Lipids of isolated gastric corpus glands from mouse stomach, negative-mode LC-MS

Gastric glands were isolated from the corpus, the acid-secreting body of the mouse stomach, by releasing them from the tissue with EDTA in a sucrose and sorbitol buffer. The corpus glands contain parietal cells, which secrete acid, and chief cells, which secrete pepsinogen. Lipids were profiled by reversed-phase liquid chromatography and mass spectrometry in negative ion mode.

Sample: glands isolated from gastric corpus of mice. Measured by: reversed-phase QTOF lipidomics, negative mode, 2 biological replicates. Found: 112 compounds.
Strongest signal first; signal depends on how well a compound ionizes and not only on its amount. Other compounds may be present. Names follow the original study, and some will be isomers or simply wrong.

FA 18:2
FA 18:1
FA 20:4
PE P-36:4 or PE O-36:5
PE 36:4
Cer 34:1;O2
PE O-34:2 or PE P-34:1
FA 22:6
PE O-34:2
PE 38:4
PE 34:2
PE O-38:6
PE P-38:4 or PE O-38:5
Cer 42:1;O2
SM 34:1;O2
PC 36:4
LPE 16:0
PE O-36:2 or PE P-36:1
PC O-34:2
LPE 18:1
PE 36:3
PC P-34:2 or PC O-34:3
LPE 18:0
Cer 38:1
Cer 40:1;O2
FA 20:1
Cer 42:2;O2
Cer 41:1;O2
FA 20:3
PC 36:3
FA 20:2
Cer 36:1;O2
PC 36:2
FA 18:3
PC P-36:4 or PC O-36:5
SM 42:2;O2
Cer 34:2;O2
FA 24:0
PC 38:4
LPC 16:0
PC P-34:0 or PC O-34:1
PC 36:1
FA 22:0
Cer 44:1;O2
GlcCer 40:1;O2
Cer 42:0;O2
FA 16:1
Cer 39:1;O2
PC 38:6
SM 41:1;O2
PC 38:5
LPC 18:1
GlcCer 38:1;O2
GlcCer 42:1;O2
PC 35:4
PE O-40:5 or PE P-40:4
SM 34:2;O2
Cer 34:0;O2
Cer 40:0;O2
PC P-36:3 or PC O-36:4
FA 20:5
SM 36:1;O2
PC 32:0
PC 32:1
FA 22:1
GlcCer 41:1;O2
FA 24:1
LPC 18:2
PE O-40:7
FA 26:0
LPE 18:2
Cer 33:1;O2
GlcCer 42:2
PC 36:5
SM 38:1;O2
PE O-38:3
PC 40:7
PC 38:3
PC O-32:0
PC 40:8
PC 32:2
LPE 22:0
PC 34:3
PE O-40:6 or PE P-40:5
PC 34:0
SM 34:0
FA 22:2
SM 39:1;O2
PC 40:6
PC 35:2
SM 42:3;O2
LPE 20:4
FA 17:1
PE 36:1
PC O-32:1
SM 40:2;O2
PC 37:4
PC 34:4
PC 40:5
SM 32:1;O2
LPC 20:1
PC 35:1
SM 41:2;O2
SM 33:1;O2
PE O-38:5
SM 36:2;O2
LPC 18:0
SM 38:2;O2
LPC 20:2
LPC 16:1
PC P-38:4 or PC O-38:5
PC 40:4

Free fatty acids, mainly linoleic, oleic and arachidonic acid, lead the list, followed by ethanolamine phospholipids, many of them ether or plasmalogen species. Free fatty acids ionize readily in negative mode, and some may have been released by lipolysis during the gland isolation, so their prominence should not be read as tissue content.